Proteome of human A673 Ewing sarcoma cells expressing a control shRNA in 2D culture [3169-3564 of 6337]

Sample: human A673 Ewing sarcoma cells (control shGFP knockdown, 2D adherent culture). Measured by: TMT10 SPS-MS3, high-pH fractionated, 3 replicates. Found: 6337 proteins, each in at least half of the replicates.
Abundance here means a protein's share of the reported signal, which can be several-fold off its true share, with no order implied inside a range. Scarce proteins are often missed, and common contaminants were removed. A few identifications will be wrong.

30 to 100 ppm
- Alpha- and gamma-adaptin-binding protein p34 (AAGAB)
- Protein AATF (AATF)
- BRISC complex subunit Abraxas 2 (ABRAXAS2)
- Malonate--CoA ligase ACSF3, mitochondrial (ACSF3)
- Adenosine deaminase (ADA)
- Afadin (AFDN)
- 1-acyl-sn-glycerol-3-phosphate acyltransferase beta (AGPAT2)
- A-kinase anchor protein 12 (AKAP12)
- Aldo-keto reductase family 1 member B10 (AKR1B10)
- Dolichyl pyrophosphate Glc1Man9GlcNAc2 alpha-1,3-glucosyltransferase (ALG8)
- Alkaline phosphatase, tissue-nonspecific isozyme (ALPL)
- Ankyrin repeat domain-containing protein 17 (ANKRD17)
- AP-1 complex subunit sigma-1A (AP1S1)
- Amyloid beta precursor like protein 2 (APLP2)
- MICOS complex subunit MIC26 (APOO)
- Brefeldin A-inhibited guanine nucleotide-exchange protein 2 (ARFGEF2)
- ADP-ribosylation factor-like protein 15 (ARL15)
- cAMP-regulated phosphoprotein 19 (ARPP19)
- Arf-GAP with SH3 domain, ANK repeat and PH domain-containing protein 1 (ASAP1)
- Activating signal cointegrator 1 complex subunit 1 (ASCC1)
- Activating signal cointegrator 1 complex subunit 2 (ASCC2)
- Ubiquitin-like protein ATG12 (ATG12)
- Polyamine-transporting ATPase 13A3 (ATP13A3)
- ATP synthase F(1) complex subunit epsilon, mitochondrial (ATP5F1E)
- Galactosylgalactosylxylosylprotein 3-beta-glucuronosyltransferase 3 (B3GAT3)
- BAG family molecular chaperone regulator 5 (BAG5)
- Bone morphogenetic protein receptor type-1A (BMPR1A)
- BRCA1-associated protein (BRAP)
- Protein BRICK1 (BRK1)
- Butyrophilin subfamily 2 member A1 (BTN2A1)
- Mitotic checkpoint serine/threonine-protein kinase BUB1 (BUB1)
- Protein C10 (C12orf57)
- UPF0729 protein C18orf32 (C18orf32)
- Calcium/calmodulin-dependent protein kinase type 1D (CAMK1D)
- Guided entry of tail-anchored proteins factor CAMLG (CAMLG)
- Calmodulin-regulated spectrin-associated protein 1 (CAMSAP1)
- Soluble calcium-activated nucleotidase 1 (CANT1)
- Caspase-7 (CASP7)
- Core-binding factor subunit beta (CBFB)
- Coiled-coil domain-containing protein 146 (CCDC146)
- Girdin (CCDC88A)
- Cell division cycle protein 20 homolog (CDC20)
- Ceramide synthase 1 (CERS1)
- Craniofacial development protein 1 (CFDP1)
- Charged multivesicular body protein 4b (CHMP4B)
- Charged multivesicular body protein 7 (CHMP7)
- Citron Rho-interacting kinase (CIT)
- Methylosome subunit pICln (CLNS1A)
- Polyribonucleotide 5'-hydroxyl-kinase Clp1 (CLP1)
- Cytochrome c oxidase assembly factor 1 homolog (COA1)
- Cytochrome c oxidase assembly factor 3 homolog, mitochondrial (COA3)
- Conserved oligomeric Golgi complex subunit 3 (COG3)
- COMM domain-containing protein 2 (COMMD2)
- Ubiquinone biosynthesis monooxygenase COQ6, mitochondrial (COQ6)
- Cytochrome c oxidase subunit 7C, mitochondrial (COX7C)
- Cellular retinoic acid-binding protein 1 (CRABP1)
- Casein kinase I isoform gamma-3 (CSNK1G3)
- Cleavage stimulation factor subunit 2 (CSTF2)
- Cullin-7 (CUL7)
- Protein CutA (CUTA)
- Protein CASP (CUX1)
- Dolichyl-diphosphooligosaccharide--protein glycosyltransferase subunit DAD1 (DAD1)
- m7GpppX diphosphatase (DCPS)
- Triacylglycerol hydrolase DDHD2 (DDHD2)
- Sphingolipid delta(4)-desaturase DES1 (DEGS1)
- C-myc promoter-binding protein (DENND4A)
- Diacylglycerol kinase zeta (DGKZ)
- Dehydrogenase/reductase SDR family member 7 (DHRS7)
- Protein diaphanous homolog 3 (DIAPH3)
- Disks large-associated protein 1 (DLGAP1)
- DNA methyltransferase 1-associated protein 1 (DMAP1)
- Dynein axonemal heavy chain 3 (DNAH3)
- DnaJ homolog subfamily C member 12 (DNAJC12)
- DnaJ homolog subfamily C member 15 (DNAJC15)
- Mitochondrial import inner membrane translocase subunit TIM14 (DNAJC19)
- 5-hydroxymethyl-dUMP N-hydrolase (DNPH1)
- Zinc finger protein ubi-d4 (DPF2)
- Dipeptidyl peptidase 2 (DPP7)
- Protein dpy-30 homolog (DPY30)
- Dymeclin (DYM)
- Dynein light chain 2, cytoplasmic (DYNLL2)
- Dynein light chain roadblock-type 1 (DYNLRB1)
- Enoyl-CoA delta isomerase 2 (ECI2)
- eIF-2-alpha kinase GCN2 (EIF2AK4)
- EARP and GARP complex-interacting protein 1 (EIPR1)
- Elongator complex protein 4 (ELP4)
- DNA excision repair protein ERCC-1 (ERCC1)
- General transcription and DNA repair factor IIH helicase subunit XPD (ERCC2)
- Endoplasmic reticulum-Golgi intermediate compartment protein 2 (ERGIC2)
- Exocyst complex component 6 (EXOC6)
- Oxaloacetate tautomerase FAHD1, mitochondrial (FAHD1)
- Serine protease FAM111B (FAM111B)
- Protein FAM118B (FAM118B)
- Protein FAM133B (FAM133B)
- Protein FAM234A (FAM234A)
- Uncharacterized protein FAM241A (FAM241A)
- Phenylalanine--tRNA ligase, mitochondrial (FARS2)
- Ferrochelatase, mitochondrial (FECH)
- Peptidyl-prolyl cis-trans isomerase FKBP11 (FKBP11)
- Peptidyl-prolyl cis-trans isomerase FKBP14 (FKBP14)
- Choline/ethanolamine transporter FLVCR1 (FLVCR1)
- Formin-like protein 2 (FMNL2)
- FUN14 domain-containing protein 2 (FUNDC2)
- Frizzled-1 (FZD1)
- Gamma-aminobutyric acid receptor-associated protein (GABARAP)
- Polypeptide N-acetylgalactosaminyltransferase 4 (GALNT4)
- Growth arrest-specific protein 1 (GAS1)
- Glutaredoxin-related protein 5, mitochondrial (GLRX5)
- Glia maturation factor beta (GMFB)
- Golgin subfamily A member 5 (GOLGA5)
- Gephyrin (GPHN)
- GPN-loop GTPase 1 (GPN1)
- G-rich sequence factor 1 (GRSF1)
- Glycogen synthase kinase-3 beta (GSK3B)
- Glutathione S-transferase C-terminal domain-containing protein (GSTCD)
- Glutathione S-transferase kappa 1 (GSTK1)
- Transcription initiation factor IIA subunit 2 (GTF2A2)
- General transcription factor 3C polypeptide 2 (GTF3C2)
- Glucoside xylosyltransferase 1 (GXYLT1)
- Histone H1.2 (H1-2)
- HAUS augmin-like complex subunit 6 (HAUS6)
- HEAT repeat-containing protein 5B (HEATR5B)
- E3 ubiquitin-protein ligase HECTD3 (HECTD3)
- Probable E3 ubiquitin-protein ligase HERC1 (HERC1)
- Adenosine 5'-monophosphoramidase HINT2 (HINT2)
- Huntingtin-interacting protein 1 (HIP1)
- Histone PARylation factor 1 (HPF1)
- Isocitrate dehydrogenase [NAD] subunit gamma, mitochondrial (IDH3G)
- Immunoglobulin superfamily member 8 (IGSF8)
- Inhibitor of nuclear factor kappa-B kinase-interacting protein (IKBIP)
- Alpha-internexin (INA)
- Integrator complex subunit 10 (INTS10)
- Inositol 1,4,5-trisphosphate receptor-interacting protein (ITPRIP)
- Protein jagunal homolog 1 (JAGN1)
- Histone acetyltransferase KAT8 (KAT8)
- E3 ubiquitin-protein ligase KCMF1 (KCMF1)
- Ketohexokinase (KHK)
- Kinesin-like protein KIF22 (KIF22)
- DNA/RNA-binding protein KIN17 (KIN)
- Kinesin light chain 2 (KLC2)
- Kelch domain-containing protein 4 (KLHDC4)
- Ragulator complex protein LAMTOR2 (LAMTOR2)
- RNA polymerase-associated protein LEO1 (LEO1)
- Leiomodin-1 (LMOD1)
- Lysophospholipid acyltransferase 5 (LPCAT3)
- Low-density lipoprotein receptor-related protein 6 (LRP6)
- Leucine-rich repeat-containing protein 41 (LRRC41)
- Macoilin (MACO1)
- Mucosa-associated lymphoid tissue lymphoma translocation protein 1 (MALT1)
- Mannosyl-oligosaccharide 1,2-alpha-mannosidase IB (MAN1A2)
- Microtubule-associated protein 1 light chain 3 beta 2 (MAP1LC3B2)
- Mitogen-activated protein kinase kinase kinase 20 (MAP3K20)
- MAP7 domain-containing protein 3 (MAP7D3)
- Acyl-coenzyme A thioesterase MBLAC2 (MBLAC2)
- Mediator of RNA polymerase II transcription subunit 17 (MED17)
- Microfibrillar-associated protein 1 (MFAP1)
- Mitochondrial fission factor (MFF)
- Alpha-1,6-mannosyl-glycoprotein 2-beta-N-acetylglucosaminyltransferase (MGAT2)
- Multiple myeloma tumor-associated protein 2 (MMTAG2)
- Mortality factor 4-like protein 1 (MORF4L1)
- Motile sperm domain-containing protein 2 (MOSPD2)
- Large ribosomal subunit protein mL53 (MRPL53)
- Large ribosomal subunit protein bL9m (MRPL9)
- Small ribosomal subunit protein uS3m (MRPS24)
- Small ribosomal subunit protein mS25 (MRPS25)
- Small ribosomal subunit protein mS31 (MRPS31)
- Magnesium transporter MRS2 homolog, mitochondrial (MRS2)
- DNA mismatch repair protein Msh3 (MSH3)
- Methylsterol monooxygenase 1 (MSMO1)
- NADH-ubiquinone oxidoreductase chain 1 (MT-ND1)
- Mitochondrial fission process protein 1 (MTFP1)
- Myotubularin-related protein 12 (MTMR12)
- c-Myc-binding protein (MYCBP)
- N-alpha-acetyltransferase 16, NatA auxiliary subunit (NAA16)
- Complex I intermediate-associated protein 30, mitochondrial (NDUFAF1)
- NADH dehydrogenase [ubiquinone] 1 beta subcomplex subunit 8, mitochondrial (NDUFB8)
- NADH dehydrogenase [ubiquinone] flavoprotein 2, mitochondrial (NDUFV2)
- Nuclear transcription factor Y subunit gamma (NFYC)
- H/ACA ribonucleoprotein complex subunit 2 (NHP2)
- Notchless protein homolog 1 (NLE1)
- Neuroligin-4, X-linked (NLGN4X)
- Nucleolar protein 16 (NOP16)
- Nurim (NRM)
- NSFL1 cofactor p47 (NSFL1C)
- Cancer-related nucleoside-triphosphatase (NTPCR)
- NudC domain-containing protein 2 (NUDCD2)
- OCIA domain-containing protein 1 (OCIAD1)
- Inositol polyphosphate 5-phosphatase OCRL (OCRL)
- 5-oxoprolinase (OPLAH)
- tRNA N6-adenosine threonylcarbamoyltransferase, mitochondrial (OSGEPL1)
- Immunoglobulin gamma-1 heavy chain (P0DOX5)
- Phosphofurin acidic cluster sorting protein 1 (PACS1)
- Paralemmin-1 (PALM)
- Pannexin-1 (PANX1)
- Protein PAT1 homolog 1 (PATL1)
- Poly(rC)-binding protein 3 (PCBP3)
- Protocadherin beta-11 (PCDHB11)
- PCNA-associated factor (PCLAF)
- Retrotransposon-derived protein PEG10 (PEG10)
- Geranylgeranyl transferase type-1 subunit beta (PGGT1B)
- PHD finger protein 3 (PHF3)
- Phosphorylase b kinase regulatory subunit alpha, liver isoform (PHKA2)
- 85/88 kDa calcium-independent phospholipase A2 (PLA2G6)
- Plasminogen receptor (KT) (PLGRKT)
- Polyisoprenoid diphosphate/phosphate phosphohydrolase PLPP6 (PLPP6)
- Phospholipid scramblase 1 (PLSCR1)
- Phosphomannomutase 2 (PMM2)
- PMS1 protein homolog 1 (PMS1)
- Protein O-mannose kinase (POMK)
- RING-type E3 ubiquitin-protein ligase PPIL2 (PPIL2)
- Peptidyl-prolyl cis-trans isomerase-like 3 (PPIL3)
- Serine/threonine-protein phosphatase PP1-gamma catalytic subunit (PPP1CC)
- Protein phosphatase 1 regulatory subunit 14B (PPP1R14B)
- Serine/threonine-protein phosphatase 6 regulatory subunit 2 (PPP6R2)
- Protein kinase C alpha type (PRKCA)
- Protein PRRC2A (PRRC2A)
- Exopolyphosphatase PRUNE1 (PRUNE1)
- Tyrosine-protein phosphatase non-receptor type 23 (PTPN23)
- Putative peptidyl-tRNA hydrolase PTRHD1 (PTRHD1)
- Peroxisomal membrane protein 2 (PXMP2)
- Ras-related protein Rab-3B (RAB3B)
- UV excision repair protein RAD23 homolog A (RAD23A)
- RalA-binding protein 1 (RALBP1)
- Ran-binding protein 6 (RANBP6)
- Ras-related protein Rap-2b (RAP2B)
- Ribonucleoprotein PTB-binding 2 (RAVER2)
- Serine hydrolase RBBP9 (RBBP9)
- RNA-binding motif, single-stranded-interacting protein 2 (RBMS2)
- Retinol-binding protein 1 (RBP1)
- RalBP1-associated Eps domain-containing protein 1 (REPS1)
- MHC class II regulatory factor RFX1 (RFX1)
- Rho-related GTP-binding protein RhoB (RHOB)
- 2-iminobutanoate/2-iminopropanoate deaminase (RIDA)
- RAD50-interacting protein 1 (RINT1)
- Required for meiotic nuclear division protein 1 homolog (RMND1)
- E3 ubiquitin-protein transferase RMND5A (RMND5A)
- E3 ubiquitin-protein ligase RNF14 (RNF14)
- Ribonuclease P protein subunit p14 (RPP14)
- Replication termination factor 2 (RTF2)
- NAD(P)H oxidoreductase RTN4IP1, mitochondrial (RTN4IP1)
- Retinoic acid receptor RXR-beta (RXRB)
- Sacsin (SACS)
- Protein SCAF11 (SCAF11)
- Protein SDA1 homolog (SDAD1)
- Syndecan-2 (SDC2)
- Semaphorin-4C (SEMA4C)
- SH3 and PX domain-containing protein 2B (SH3PXD2B)
- SHC SH2 domain-binding protein 1 (SHCBP1)
- Leucine-rich repeat protein SHOC-2 (SHOC2)
- Sedoheptulokinase (SHPK)
- Acetyl-coenzyme A transporter 1 (SLC33A1)
- Zinc transporter SLC39A7 (SLC39A7)
- Choline transporter-like protein 1 (SLC44A1)
- Pre-mRNA-splicing factor SLU7 (SLU7)
- Mothers against decapentaplegic homolog 2 (SMAD2)
- Nonsense-mediated mRNA decay factor SMG8 (SMG8)
- Sphingomyelin phosphodiesterase (SMPD1)
- Vacuolar-sorting protein SNF8 (SNF8)
- Syntaxin-6 (STX6)
- Syntaxin-8 (STX8)
- TGF-beta-activated kinase 1 and MAP3K7-binding protein 1 (TAB1)
- Translational activator of cytochrome c oxidase 1 (TACO1)
- Transcription initiation factor TFIID subunit 2 (TAF2)
- Transmembrane anterior posterior transformation protein 1 homolog (TAPT1)
- TBC1 domain family member 2B (TBC1D2B)
- TATA-box-binding protein (TBP)
- Alpha-globin transcription factor CP2 (TFCP2)
- Mitochondrial import inner membrane translocase subunit Tim9 (TIMM9)
- Transmembrane 9 superfamily member 1 (TM9SF1)
- Transmembrane emp24 domain-containing protein 3 (TMED3)
- Transmembrane protein 19 (TMEM19)
- Membralin (TMEM259)
- Mitochondrial import receptor subunit TOM20 homolog (TOMM20)
- Mitochondrial import receptor subunit TOM7 homolog (TOMM7)
- DNA topoisomerase 2-binding protein 1 (TOPBP1)
- Tumor protein p53-inducible protein 11 (TP53I11)
- Trafficking protein particle complex subunit 5 (TRAPPC5)
- Trafficking protein particle complex subunit 8 (TRAPPC8)
- Tripartite motif-containing protein 2 (TRIM2)
- Zinc finger protein RFP (TRIM27)
- E3 ubiquitin-protein ligase TRIM33 (TRIM33)
- Tetraspanin-3 (TSPAN3)
- Thiosulfate sulfurtransferase (TST)
- Tetratricopeptide repeat protein 5 (TTC5)
- TELO2-interacting protein 1 homolog (TTI1)
- Ubiquitin-conjugating enzyme E2 J1 (UBE2J1)
- Ubiquitin-conjugating enzyme E2 variant 1 (UBE2V1)
- UBX domain-containing protein 1 (UBXN1)
- Serine/threonine-protein kinase ULK3 (ULK3)
- Vesicle transport protein USE1 (USE1)
- Ubiquitin carboxyl-terminal hydrolase 22 (USP22)
- Protein UXT (UXT)
- Spermatogenesis-defective protein 39 homolog (VIPAS39)
- VPS35 endosomal protein-sorting factor-like (VPS35L)
- Vacuolar protein sorting-associated protein 4A (VPS4A)
- WD repeat-containing protein 62 (WDR62)
- WD repeat domain phosphoinositide-interacting protein 2 (WIPI2)
- Telomerase Cajal body protein 1 (WRAP53)
- DNA repair protein XRCC4 (XRCC4)
- Protein YIPF4 (YIPF4)
- YTH domain-containing family protein 1 (YTHDF1)
- Zinc finger CCCH domain-containing protein 7A (ZC3H7A)
- Palmitoyltransferase ZDHHC20 (ZDHHC20)
- Zinc finger protein-like 1 (ZFPL1)
- Zinc finger matrin-type protein 2 (ZMAT2)
- Zinc finger protein 22 (ZNF22)

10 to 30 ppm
- Medium-chain specific acyl-CoA dehydrogenase, mitochondrial (ACADM)
- 1-acyl-sn-glycerol-3-phosphate acyltransferase alpha (AGPAT1)
- Adenylate kinase isoenzyme 1 (AK1)
- Anaphase-promoting complex subunit 2 (ANAPC2)
- ADP-ribosylation factor GTPase-activating protein 3 (ARFGAP3)
- Rho GTPase-activating protein 23 (ARHGAP23)
- Actin-related protein 2/3 complex subunit 5-like protein (ARPC5L)
- Potassium-transporting ATPase alpha chain 1 (ATP4A)
- ATPase inhibitor, mitochondrial (ATP5IF1)
- V-type proton ATPase 16 kDa proteolipid subunit c (ATP6V0C)
- Bromodomain-containing protein 8 (BRD8)
- Caveolin-2 (CAV2)
- Chromosome alignment-maintaining phosphoprotein 1 (CHAMP1)
- CCR4-NOT transcription complex subunit 2 (CNOT2)
- COMM domain-containing protein 7 (COMMD7)
- Casein kinase I isoform epsilon (CSNK1E)
- Catenin alpha-3 (CTNNA3)
- Dephospho-CoA kinase domain-containing protein (DCAKD)
- Deoxycytidine kinase (DCK)
- Putative hydrolase DDAH2 (DDAH2)
- Probable ATP-dependent RNA helicase DHX35 (DHX35)
- Diphthine--ammonia ligase (DPH6)
- Eukaryotic elongation factor 2 kinase (EEF2K)
- DNA repair endonuclease XPF (ERCC4)
- F-box/LRR-repeat protein 18 (FBXL18)
- Four and a half LIM domains protein 1 (FHL1)
- PDZ domain-containing protein GIPC1 (GIPC1)
- Alpha-galactosidase A (GLA)
- Golgin subfamily A member 4 (GOLGA4)
- Glycogenin-1 (GYG1)
- HCLS1-associated protein X-1 (HAX1)
- Integrator complex subunit 11 (INTS11)
- Integrator complex subunit 12 (INTS12)
- Junctional adhesion molecule C (JAM3)
- La-related protein 4 (LARP4)
- Melanoma-associated antigen D1 (MAGED1)
- Malonyl-CoA-acyl carrier protein transacylase, mitochondrial (MCAT)
- Mediator of RNA polymerase II transcription subunit 1 (MED1)
- Mediator of RNA polymerase II transcription subunit 12 (MED12)
- Mediator of RNA polymerase II transcription subunit 14 (MED14)
- Lactadherin (MFGE8)
- Large ribosomal subunit protein uL15m (MRPL15)
- Small ribosomal subunit protein uS15m (MRPS15)
- Phosphatidylinositol-3-phosphate phosphatase MTMR1 (MTMR1)
- Myosin-13 (MYH13)
- Neuritin (NRN1)
- 5-cytosine rRNA methyltransferase NSUN4 (NSUN4)
- Nuclear pore complex protein Nup50 (NUP50)
- Origin recognition complex subunit 6 (ORC6)
- Proteasomal ATPase-associated factor 1 (PAAF1)
- Peptidyl-glycine alpha-amidating monooxygenase (PAM)
- PAX3- and PAX7-binding protein 1 (PAXBP1)
- Paternally-expressed gene 3 protein (PEG3)
- DNA polymerase epsilon subunit 3 (POLE3)
- Ribonuclease P protein subunit p29 (POP4)
- Protein phosphatase inhibitor 2 (PPP1R2)
- Pentatricopeptide repeat-containing protein 1, mitochondrial (PTCD1)
- Transcriptional regulator QRICH1 (QRICH1)
- Prenylated Rab acceptor protein 1 (RABAC1)
- Rac GTPase-activating protein 1 (RACGAP1)
- Cell cycle checkpoint protein RAD1 (RAD1)
- RB1-inducible coiled-coil protein 1 (RB1CC1)
- RNA-binding protein 5 (RBM5)
- Receptor-interacting serine/threonine-protein kinase 1 (RIPK1)
- E3 ubiquitin-protein ligase RNF5 (RNF5)
- mRNA-capping enzyme (RNGTT)
- Pseudouridylate synthase RPUSD2 (RPUSD2)
- RRP15-like protein (RRP15)
- RWD domain-containing protein 1 (RWDD1)
- Myotubularin-related protein 5 (SBF1)
- Protein SCAI (SCAI)
- Sodium- and chloride-dependent taurine transporter (SLC6A6)
- SWI/SNF-related matrix-associated actin-dependent regulator of chromatin subfamily D member 1 (SMARCD1)
- Helicase SRCAP (SRCAP)
- Synaptojanin-2-binding protein (SYNJ2BP)
- Threonine synthase-like 1 (THNSL1)
- Mitochondrial import inner membrane translocase subunit Tim8 B (TIMM8B)
- Tumor protein D52 (TPD52)
- E3 ubiquitin-protein ligase TRIM13 (TRIM13)
- Tumor susceptibility gene 101 protein (TSG101)
- Dual specificity protein kinase TTK (TTK)
- Thioredoxin domain-containing protein 15 (TXNDC15)
- Vacuolar protein sorting-associated protein 8 homolog (VPS8)
- Vesicle transport through interaction with t-SNAREs homolog 1A (VTI1A)
- DNA repair protein XRCC1 (XRCC1)
- YLP motif-containing protein 1 (YLPM1)
- Transcriptional repressor protein YY1 (YY1)
- Palmitoyltransferase ZDHHC3 (ZDHHC3)
- Zinc finger C3H1 domain-containing protein (ZFC3H1)
- Zinc finger protein 7 (ZNF7)